**NQO1 (NAD(P)H dehydrogenase [quinone] 1) in Equus caballus [A0A9L0SR96]**

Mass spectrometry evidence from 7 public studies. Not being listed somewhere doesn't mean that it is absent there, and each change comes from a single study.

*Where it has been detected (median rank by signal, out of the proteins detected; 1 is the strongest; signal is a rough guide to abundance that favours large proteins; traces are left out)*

• left ventricle  #510 of 3600 (2 studies, 240 to 780)
• left atrium  #490 of 3100 (3 studies, 270 to 760)
• right atrium  #650 of 3900 (2 studies, 360 to 940)
• right ventricle  #850 of 4600 (1 study)
• myofibroblasts  #1100 of 3200 (1 study)
• superficial digital flexor tendon  #1300 of 4600 (1 study)
• articular cartilage  #1100 of 3000 (1 study)
• deep digital flexor tendon  #1400 of 3900 (1 study)
• common digital extensor tendon  #1500 of 3800 (1 study)
• endometrium  #1200 of 2000 (1 study)